# Mus musculus Igkv1-110, Ig kappa chain V-II region 26-10

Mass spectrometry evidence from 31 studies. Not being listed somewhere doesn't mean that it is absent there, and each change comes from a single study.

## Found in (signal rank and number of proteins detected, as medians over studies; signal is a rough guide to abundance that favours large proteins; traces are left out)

- midbrain: no. 49 of 5100 (1 study)
- peritoneal fluid: no. 43 of 160 (1 study)
- afferent mesenteric lymph: no. 160 of 330 (1 study)
- cerebrospinal fluid: no. 360 of 1200 (2 studies, 200 to 510)
- small intestine epithelium: no. 900 of 4900 (1 study)
- colonic mucus: no. 600 of 1500 (1 study)
- aorta: no. 1100 of 4600 (2 studies, 990 to 1100)
- skeletal muscle fibers: no. 790 of 1800 (1 study)
- rectus femoris muscle: no. 1300 of 2700 (1 study)
- heart: no. 1900 of 4600 (6 studies, 870 to 4800)
- thoracic aorta: no. 2500 of 7900 (1 study)
- ileum: no. 2300 of 6100 (1 study)
- intestine: no. 2400 of 5100 (2 studies, 1700 to 3100)
- intestinal crypts: no. 2500 of 4100 (1 study)
- proximal colon: no. 3100 of 5900 (1 study)
- distal colon: no. 3100 of 6000 (1 study)
- liver: no. 3500 of 7300 (7 studies, 1900 to 4600)
- CD4+ T cells: no. 3200 of 6200 (2 studies, 2100 to 4300)
- hypothalamus: no. 3900 of 6000 (1 study)

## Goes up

- nephrin immunization vs PBS control — isolated glomeruli from kidneys of mice — 4.6-fold (n=6)
- unilateral ureteral obstruction vs sham operation — kidney of adult mice — 3.9-fold (n=5)
- 4 weeks vs 1 week of age — spleen of C57BL/6J mice — 4.3-fold (n=10)

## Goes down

- 4 weeks vs 1 week of age — kidney of C57BL/6J mice — 2.2-fold (n=10)